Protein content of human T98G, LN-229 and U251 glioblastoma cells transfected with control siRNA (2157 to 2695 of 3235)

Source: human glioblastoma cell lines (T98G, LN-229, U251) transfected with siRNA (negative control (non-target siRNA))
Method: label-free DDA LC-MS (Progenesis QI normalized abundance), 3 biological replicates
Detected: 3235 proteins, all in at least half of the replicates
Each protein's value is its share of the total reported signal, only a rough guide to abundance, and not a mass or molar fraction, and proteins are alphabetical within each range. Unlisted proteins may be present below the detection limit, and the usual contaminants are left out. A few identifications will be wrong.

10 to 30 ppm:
gene,accession
AARS2,Q5JTZ9
AASDHPPT,Q9NRN7
AATF,Q9NY61
ABCB6,Q9NP58
ABCB7,O75027
ABCC4,O15439
ABCF3,Q9NUQ8
ABHD14B,Q96IU4
ABLIM3,O94929
ACOX3,O15254
ACSF3,Q4G176
ACSS1,Q9NUB1
AFG2A,Q8NB90
AGFG1,P52594
AGPAT1,Q99943
AKAP8,O43823
AKAP8L,Q9ULX6
ALDH4A1,P30038
ANAPC7,Q9UJX3
ANO6,Q4KMQ2
AP3S1,Q92572
APLP2,Q06481
APOL2,Q9BQE5
ARAP1,Q96P48
ARFGAP1,Q8N6T3
ARFIP1,P53367
ARID1A,O14497
ARL2,P36404
ARMT1,Q9H993
ARSA,P15289
ARSB,P15848
ASL,P04424
ATAD2,Q6PL18
B4GALT1/B4GALT5,P15291
BCKDHB,P21953
BPNT1,O95861
BRD4/BRD2,O60885
BRIX1,Q8TDN6
BROX,Q5VW32
BTN3A3/BTN3A2,O00478
CAB39,Q9Y376
CAPN5,O15484
CBS,P35520
CCDC22,O60826
CD2BP2,O95400
CD82,P27701
CDC40,O60508
CDK2,P24941
CDK5,Q00535
CDV3,Q9UKY7
CEMIP2,Q9UHN6
CHAMP1,Q96JM3
CHLSN,Q9BRJ6
CIP2A,Q8TCG1
CLASP1,Q7Z460
CLCN7,P51798
CLIP2,Q9UDT6
CLPTM1L,Q96KA5
CLTA,P09496
CLUH/PCDHAC2,O75153
CMPK1,P30085
CNPY3,Q9BT09
COL18A1,P39060
COX6B1,P14854
CPQ,Q9Y646
CRAT,P43155
CRELD2,Q6UXH1
CRIP2,P52943
CSRP2,Q16527
CTSZ,Q9UBR2
CWC27,Q6UX04
CYP2S1,Q96SQ9
DAG1,Q14118
DAXX,Q9UER7
DCK,P27707
DCTN4,Q9UJW0
DCUN1D1,Q96GG9
DDAH2,O95865
DDX20,Q9UHI6
DDX47,Q9H0S4
DDX56,Q9NY93
DERA,Q9Y315
DHRS7,Q9Y394
DIABLO,Q9NR28
DNAAF5,Q86Y56
DNAJB4,Q9UDY4
DNAJC5,Q9H3Z4
DNTTIP2,Q5QJE6
DPF2,Q92785
DPP7,Q9UHL4
DRG2,P55039
DTD1,Q8TEA8
DYNLT3,P51808
EARS2,Q5JPH6
ECSIT,Q9BQ95
EED,O75530
EIF2B4,Q9UI10
EIF4E2,O60573
EMC3,Q9P0I2
EML2,O95834
ENDOD1,O94919
EPS8,Q12929
ERLEC1,Q96DZ1
EXOC1,Q9NV70
EXOC5,O00471
EXOC6B,Q9Y2D4
EXOC8,Q8IYI6
EZH2,Q15910
F3,P13726
FASTKD2,Q9NYY8
FECH,P22830
FHOD1,Q9Y613
FOCAD,Q5VW36
GGCX,P38435
GIGYF2,Q6Y7W6
GLIPR2,Q9H4G4
GLMP,Q8WWB7
GNAI1,P63096
GNAQ,P50148
GNE,Q9Y223
GOLGA2,Q08379
GOLGA3,Q08378
GOLGA4,Q13439
GOLIM4,O00461
GOLPH3,Q9H4A6
GPC4,O75487
GPX1,P07203
GRN,P28799
GSK3B,P49841
GSTM1,P09488
GTF3C4,Q9UKN8
GUSB,P08236
H6PD,O95479
HACL1,Q9UJ83
HBS1L,Q9Y450
HDAC2,Q92769
HMG20A,Q9NP66
HMGB2,P26583
HMGCS1,Q01581
HSD17B11,Q8NBQ5
HSDL1,Q3SXM5
HTRA2,O43464
HUWE1,Q7Z6Z7
IDI1/HPS3,Q13907
IGFBP7,Q16270
IL6ST,P40189
IMPDH1,P20839
IRF2BPL,Q9H1B7
IST1,P53990
ITCH,Q96J02
ITGA8,P53708
ITM2C,Q9NQX7
ITSN2,Q9NZM3
JMJD6,Q6NYC1
KDSR,Q06136
KIF20A,O95235
KIF2A,O00139
KIFBP,Q96EK5
KLC2,Q9H0B6
KYAT3,Q6YP21
LAMA4,Q16363
LDHAL6B,Q9BYZ2
LDLR,P01130
LEMD2,Q8NC56
LGALS8,O00214
LMO7,Q8WWI1
LOX,P28300
LRRC40,Q9H9A6
LSM8,O95777
LUZP1,Q86V48
MAD1L1,Q9Y6D9
MAGED2/MAGED1,Q9UNF1
MAGT1,Q9H0U3
MALT1,Q9UDY8
MAP2K1,Q02750
MAP3K20,Q9NYL2
MAT2B,Q9NZL9
MDC1,Q14676
ME1,P48163
MGAT2,Q10469
MIPEP,Q99797
MNAT1,P51948
MOB1B,Q7L9L4
MOSPD2,Q8NHP6
MRGPRF,Q96AM1
MRPL10,Q7Z7H8
MRPL23,Q16540
MRPL3,P09001
MRPL41,Q8IXM3
MRPL46,Q9H2W6
MRPL47,Q9HD33
MRPL48,Q96GC5
MRPL53,Q96EL3
MRPL58,Q14197
MRPS25,P82663
MRPS28,Q9Y2Q9
MRPS31,Q92665
MT2A,P02795
MTA1,Q13330
MYO6,Q9UM54
NAA10/NAA11,P41227
NAPG,Q99747
NAXE,Q8NCW5
NBAS,A2RRP1
NCAPG2,Q86XI2
NCAPH,Q15003
NCBP2,P52298
NCBP3,Q53F19
NDUFA12,Q9UI09
NDUFAF4,Q9P032
NDUFAF7,Q7L592
NDUFB4,O95168
NDUFS5,O43920
NEK9,Q8TD19
NEO1,Q92859
NIT1,Q86X76
NMD3,Q96D46
NOC4L,Q9BVI4
NOL10,Q9BSC4
NOLC1,Q14978
NOP2,P46087
NOP56,O00567
NOSIP,Q9Y314
NPM3,O75607
NR2C2,P49116
NUBP1,P53384
NUBP2,Q9Y5Y2
NUDT19,A8MXV4
OCIAD2,Q56VL3
ODR4,Q5SWX8
ORC3,Q9UBD5
OSBPL9,Q96SU4
PAAF1,Q9BRP4
PARN,O95453
PARP14,Q460N5
PBDC1,Q9BVG4
PBXIP1,Q96AQ6
PCCB,P05166
PDK1,Q15118
PDXDC1/PDXDC2P,Q6P996
PELO,Q9BRX2
PFDN5,Q99471
PGM2L1,Q6PCE3
PHC2,Q8IXK0
PHLDA1,Q8WV24
PIGK,Q92643
PIP4K2A,P48426
PIP4P1/PIP4P2,Q86T03
PNKP,Q96T60
PNPLA6,Q8IY17
POLR2C,P19387
POLR2E,P19388
POLR2G,P62487
POLR2H,P52434
PPIG,Q13427
PPME1,Q9Y570
PPOX,P50336
PPP1R12A,O14974
PPP1R18,Q6NYC8
PPP2R5E,Q16537
PPWD1,Q96BP3
PRKAA1,Q13131
PRKACB,P22694
PRKAG1,P54619
PRKCA/PRKCB,P17252
PRORP,O15091
PRPF38B,Q5VTL8
PRPSAP1,Q14558
PSMD10,O75832
PSMG1,O95456
PTBP3,O95758
PTGS2,P35354
PTPN11,Q06124
PTPN23,Q9H3S7
PTPRK,Q15262
PUS1,Q9Y606
PXN,P49023
QDPR,P09417
RAB12,Q6IQ22
RANBP9,Q96S59
RAPH1,Q70E73
RASA3,Q14644
RBFOX2,O43251
RBM22,Q9NW64
RBPJ,Q06330
RCC1L,Q96I51
RCN2,Q14257
RCN3,Q96D15
RELA,Q04206
RIC8A,Q9NPQ8
RINT1,Q6NUQ1
RNF20,Q5VTR2
RNF40,O75150
ROCK2,O75116
RPE/RPEL1,Q96AT9
RPL19,P84098
RPL32,P62910
RPL36A,P83881
RPS15,P62841
RRAD,P55042
RRAGC,Q9HB90
RRP15,Q9Y3B9
RRP8,O43159
RSF1,Q96T23
RTCA,O00442
RUSF1,Q96GQ5
SDC1,P18827
SDF2,Q99470
SEC24B,O95487
SEMA3C,Q99985
SERPINA3,P01011
SERPINB8,P50452
SETD3,Q86TU7
SGTA,O43765
SH3PXD2B,A1X283
SIN3A,Q96ST3
SIPA1L1,O43166
SKIC2,Q15477
SLC12A2,P55011
SLC1A4,P43007
SLC25A4,P12235
SLC26A2,P50443
SLC30A1,Q9Y6M5
SLC44A1,Q8WWI5
SLC4A7,Q9Y6M7
SMARCD1,Q96GM5
SNX12,Q9UMY4
SNX17,Q15036
SNX4,O95219
SNX8,Q9Y5X2
SORD,Q00796
SORT1,Q99523
SP100,P23497
SPNS1,Q9H2V7
SPR,P35270
SPRYD4,Q8WW59
SPRYD7,Q5W111
SPTLC2,O15270
STIM1,Q13586
STRA6,Q9BX79
STX6,O43752
SUPV3L1,Q8IYB8
SUSD2,Q9UGT4
TAGLN,Q01995
TBC1D17,Q9HA65
TBC1D23,Q9NUY8
TBCE,Q15813
TCAF1,Q9Y4C2
TCF25,Q9BQ70
TCOF1,Q13428
TFB1M,Q8WVM0
TFCP2,Q12800
TGFB1,P01137
THEM6,Q8WUY1
THUMPD1,Q9NXG2
TIMM17B,O60830
TK1,P04183
TMED4,Q7Z7H5
TMEM192,Q8IY95
TNFAIP2,Q03169
TOE1,Q96GM8
TOP1,P11387
TP53,P04637
TP53I11,O14683
TP53I3,Q53FA7
TPM1,P09493
TRIM22,Q8IYM9
TRIM47,Q96LD4
TRIP10,Q15642
TRMT6,Q9UJA5
TTC4,O95801
TUBA3C,Q13748
TUBAL3,A6NHL2
TXNDC9,O14530
TYMS,P04818
UACA,Q9BZF9
UAP1L1,Q3KQV9
UBE2S,Q16763
UBE3A,Q05086
UBQLN4/UBQLN1,Q9NRR5
UCK2,Q9BZX2
USP15,Q9Y4E8
UTP18,Q9Y5J1
UTP6,Q9NYH9
VIRMA,Q69YN4
VPS18,Q9P253
VPS4A,Q9UN37
VWA5A,O00534
WASHC5,Q12768
WDR55,Q9H6Y2
XPO7,Q9UIA9
XRCC1,P18887
YES1,P07947
YIPF5,Q969M3
YKT6,O15498
YTHDC1,Q96MU7
YTHDF2,Q9Y5A9
ZC3H14,Q6PJT7
ZMYND8,Q9ULU4
ZW10,O43264

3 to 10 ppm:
gene,accession
ACSL5,Q9ULC5
ADAM9,Q13443
ADGRE5,P48960
ADPRS,Q9NX46
AFDN,P55196
ARF6,P62330
ARMC6,Q6NXE6
ASF1B,Q9NVP2
ASPSCR1,Q9BZE9
ATPAF2,Q8N5M1
BABAM2,Q9NXR7
BAK1,Q16611
BRAT1,Q6PJG6
CCDC51,Q96ER9
CDH2,P19022
CDK9,P50750
CDS2,O95674
CHST14,Q8NCH0
CIAO1,O76071
CLCC1,Q96S66
CLU,P10909
CPA4,Q9UI42
CWC22,Q9HCG8
CWF19L1,Q69YN2
DDB2,Q92466
DIDO1,Q9BTC0
DNAAF10,Q96MX6
DNAJC19,Q96DA6
DNAJC9,Q8WXX5
DNMT1,P26358
DOCK1/DOCK5,Q14185
DUSP3,P51452
EDEM3,Q9BZQ6
EFL1,Q7Z2Z2
ELP2,Q6IA86
EMILIN1,Q9Y6C2
ENPP1,P22413
EPHB2,P29323
EXOC3,O60645
EXOSC4,Q9NPD3
FAR1,Q8WVX9
FIP1L1,Q6UN15
FKBP15,Q5T1M5
GADD45GIP1,Q8TAE8
GALE,Q14376
GINS4,Q9BRT9
GNPAT,O15228
GSTM4,Q03013
GTF3C5,Q9Y5Q8
HARS2,P49590
HP1BP3,Q5SSJ5
HS1BP3,Q53T59
HSPA14,Q0VDF9
HTRA1,Q92743
IFI35,P80217
IFIT5,Q13325
INTS1,Q8N201
INTS4,Q96HW7
IPO11,Q9UI26
KIF11,P52732
KIF2C,Q99661
KIRREL1,Q96J84
KLC1,Q07866
LAMB2,P55268
LIG1,P18858
LIG3,P49916
LIMCH1,Q9UPQ0
LUC7L,Q9NQ29
MAPK14,Q16539
MAPRE2,Q15555
MARCHF5,Q9NX47
MCAT,Q8IVS2
MCU,Q8NE86
MFF,Q9GZY8
MKLN1,Q9UL63
MOB4,Q9Y3A3
MPP1,Q00013
MRPL9,Q9BYD2
MRPS9,P82933
MTA3,Q9BTC8
MTOR,P42345
MYO1E/MYO1F,Q12965
NELFCD,Q8IXH7
NUCB1,Q02818
PACSIN3,Q9UKS6
PDCD4,Q53EL6
PGM3,O95394
PIGU,Q9H490
PODXL,O00592
POLA2,Q14181
PPP4R1,Q8TF05
PSMG3,Q9BT73
PTTG1IP,P53801
PUM3,Q15397
PYCARD,Q9ULZ3
RAB22A,Q9UL26
RBX1,P62877
RCL1,Q9Y2P8
RHOT1,Q8IXI2
RIPK1,Q13546
RNF114,Q9Y508
RPAP3,Q9H6T3
RPL28,P46779
RTN4IP1,Q8WWV3
SDF4,Q9BRK5
SHC1,P29353
SLC6A6/SLC6A13,P31641
SLC7A11,Q9UPY5
SNW1,Q13573
SPART,Q8N0X7
SPCS1,Q9Y6A9
STK24/STK25,Q9Y6E0
TAF6,P49848
TBC1D13,Q9NVG8
TCIRG1,Q13488
TGFB1I1,O43294
TIMM22,Q9Y584
TMEM126A,Q9H061
TMTC3,Q6ZXV5
TNFRSF11B,O00300
TOMM5,Q8N4H5
TOP2B,Q02880
TOR1A,O14656
TPRKB,Q9Y3C4
TRIO,O75962
TRMT61A,Q96FX7
TSR1,Q2NL82
TTC1,Q99614
TXNRD2,Q9NNW7
UBXN6,Q9BZV1
USP33,Q8TEY7
UTP15,Q8TED0
VCAM1,P19320
WDHD1,O75717
WDR45B,Q5MNZ6
WDR74,Q6RFH5
WFS1,O76024
YBX3,P16989
YTHDF3,Q7Z739